MFGE8, Lactadherin in Bos taurus

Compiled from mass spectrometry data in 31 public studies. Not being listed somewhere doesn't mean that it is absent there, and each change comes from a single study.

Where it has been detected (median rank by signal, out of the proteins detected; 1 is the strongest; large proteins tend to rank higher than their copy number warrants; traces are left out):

- milk somatic cells: no. 6 of 1500 (1 study)
- sour cream (microbial community with Bos taurus): no. 8 of 400 (1 study)
- cottage cheese (microbial community with Bos taurus): no. 11 of 700 (1 study)
- 4-6 cell embryo: no. 22 of 1600 (1 study)
- milk (Bos mutus with Bos taurus): no. 11 of 410 (1 study)
- yogurt (microbial community with Bos taurus): no. 14 of 580 (1 study)
- 8-12 cell embryo: no. 24 of 1600 (1 study)
- milk: no. 13 of 400 (3 studies, 13 to 86)
- blastocyst: no. 32 of 2200 (2 studies, 25 to 39)
- Brie cheese (microbial community with Bos taurus): no. 28 of 1400 (1 study)
- cumulus cells: no. 40 of 2100 (1 study)
- embryo: no. 36 of 1700 (1 study)
- oocytes: no. 33 of 700 (2 studies, 30 to 36)
- rumen epithelium: no. 170 of 3000 (1 study)
- myoblasts: no. 240 of 4800 (1 study)
- sperm: no. 220 of 1700 (3 studies, 150 to 370)
- kefir (microbial community with Bos taurus): no. 140 of 390 (1 study)
- granulosa cells: no. 570 of 4100 (1 study)
- MDBK cells (Bos taurus with Caprine alphaherpesvirus 1): no. 730 of 3100 (1 study)
- rumen wall: no. 340 of 560 (1 study)
- MDBK cells: no. 840 of 3100 (1 study)
- kidney: no. 1800 of 5200 (1 study)
- corpus luteum: no. 1200 of 1700 (1 study)
- testis: no. 2000 of 4400 (1 study)
- arcuate nucleus: no. 2300 of 4300 (1 study)

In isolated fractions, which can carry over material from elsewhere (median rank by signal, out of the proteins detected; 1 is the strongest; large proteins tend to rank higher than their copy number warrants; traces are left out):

- infant formula, extracellular vesicles: no. 9 of 480 (1 study)
- milk, extracellular vesicles: no. 11 of 500 (2 studies, 4 to 18)
- BL20 cells, extracellular vesicles (Bos taurus with Theileria annulata): no. 46 of 810 (1 study)
- seminal plasma, extracellular vesicles: no. 96 of 1800 (1 study)
- bone, guanidine HCl extract: no. 120 of 620 (1 study)
- articular cartilage, culture medium: no. 110 of 470 (1 study)
- bone, hydroxylamine extract: no. 110 of 410 (1 study)
- rod outer segments, membranes: no. 300 of 2900 (1 study)
- heart, mitochondria: no. 720 of 3500 (1 study)
- uterine fluid, extracellular vesicles: no. 580 of 2100 (1 study)

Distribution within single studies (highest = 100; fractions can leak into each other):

- ovarian medulla decellularized extracellular matrix 100, oviduct decellularized extracellular matrix 73, ovarian cortex decellularized extracellular matrix 58, endometrium decellularized extracellular matrix 29

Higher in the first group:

- conventional differentiation medium vs undifferentiated myoblasts in myoblast medium, in primary bovine myoblast lines derived from skeletal muscle and expanded in culture: 2.9-fold (n=2)

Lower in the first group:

- TNFα/IL-6/sIL-6R cytokines vs untreated, in culture medium of knee articular cartilage explants from 1-2-week-old calves: 5.1-fold (n=3)
- mechanical injury vs uninjured, in culture medium of knee articular cartilage explants from 1-2-week-old calves: 1.9-fold (n=3)
- injury plus cytokines vs untreated, in culture medium of knee articular cartilage explants from 1-2-week-old calves: 2.8-fold (n=3)
- dexamethasone vs untreated, in culture medium of knee articular cartilage explants from 1-2-week-old calves: 3-fold (n=3)
- blastocyst vs 8-12 cell stage, in pools of 4 in vivo-developed embryos from Holstein donor cows: 2.4-fold (n=4)

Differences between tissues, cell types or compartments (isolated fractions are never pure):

- endometrium vs oviduct, in Bos taurus decellularized extracellular matrix: 2.1-fold lower (n=10)